mac-1, Protein mac-1 in Caenorhabditis elegans

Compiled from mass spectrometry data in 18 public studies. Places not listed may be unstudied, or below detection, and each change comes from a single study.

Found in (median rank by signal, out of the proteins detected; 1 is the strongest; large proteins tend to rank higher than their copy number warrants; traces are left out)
  gonad | #890 of 2500 (1 study)
  young adult | #1600 of 5200 (2 studies, 1200 to 1900)
  L4 larva | #2300 of 6000 (1 study)
  whole animal | #2100 of 5000 (3 studies, 1500 to 2200)
  whole organism | #2100 of 4800 (4 studies, 1900 to 2500)
  whole body | #2400 of 5200 (6 studies, 1400 to 3500)

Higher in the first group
  ncl-1 RNAi vs control RNAi at adult day 2 — whole adult Caenorhabditis elegans worms fed E. coli HT115 — 1.7× (n=5)
  ncl-1 RNAi vs control RNAi at adult day 6 — whole adult Caenorhabditis elegans worms fed E. coli HT115 — 2.1× (n=5)
  ncl-1 RNAi vs control RNAi at adult day 12 — whole adult Caenorhabditis elegans worms fed E. coli HT115 — 2.7× (n=5)

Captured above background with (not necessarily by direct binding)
  Hsp16.2 pull-down vs pre-immune serum control, at 20 °C — antiserum co-immunoprecipitations from lysate of mixed-stage Caenorhabditis elegans worms — 2.6× (n=3)
  TurboID::PRG-1 pull-down vs TurboID::PIE-1 3'UTR control — TurboID proximity-labelling pull-downs from adult Caenorhabditis elegans — 3.5× (n=3)

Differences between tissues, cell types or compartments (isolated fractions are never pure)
  gonad vs intestine, single-worm tissue — Caenorhabditis elegans — quantified only in gonad, 1 worm (n=6)
  gonad vs intestine, tissue pooled from five worms — Caenorhabditis elegans — 11× higher (n=4)